# Rattus norvegicus ENSRNOG00000065195 – AHNAK nucleoprotein [A0A8I6AAE1]

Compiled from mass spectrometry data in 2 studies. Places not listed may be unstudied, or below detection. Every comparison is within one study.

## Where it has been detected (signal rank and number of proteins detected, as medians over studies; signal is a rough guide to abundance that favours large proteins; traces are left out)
* NR8383 cells: #190 of 6000 (1 study)

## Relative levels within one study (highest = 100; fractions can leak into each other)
* tumor cell spheroids 100, angiotumoroids 64, microvascular fragment spheroids 37

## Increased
* angiotumoroid (tumor cells plus microvascular fragments) vs microvascular fragment spheroid, in angiotumoroids of primary rat breast tumor cells co-cultured with adipose-derived microvascular fragments in low-attachment culture vs spheroids of rat adipose-derived microvascular fragments grown in low-attachment culture: 1.7-fold (n=4)

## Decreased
* angiotumoroid (tumor cells plus microvascular fragments) vs tumor cell spheroid, in angiotumoroids of primary rat breast tumor cells co-cultured with adipose-derived microvascular fragments in low-attachment culture vs spheroids of primary rat breast tumor cells grown in low-attachment culture: 1.6-fold (n=4)